LDBPK_342920 CCHC-type domain-containing protein in Leishmania donovani

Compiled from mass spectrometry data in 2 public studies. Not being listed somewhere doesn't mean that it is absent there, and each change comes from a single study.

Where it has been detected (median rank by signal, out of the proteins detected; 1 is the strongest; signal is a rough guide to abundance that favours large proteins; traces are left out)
  cultured cells; #2700 of 5600 (1 study)

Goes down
  Leishmania donovani ornithine decarboxylase deletion (del-odc) promastigotes | 24 h putrescine starvation vs putrescine-supplemented 0 h | 1.7-fold (n=3)
  Leishmania donovani ornithine decarboxylase deletion (del-odc) promastigotes | 48 h putrescine starvation vs putrescine-supplemented 0 h | 2.2-fold (n=3)
  Leishmania donovani spermidine synthase deletion (del-spdsyn) promastigotes | 48 h spermidine starvation vs spermidine-supplemented 0 h | 1.9-fold (n=3)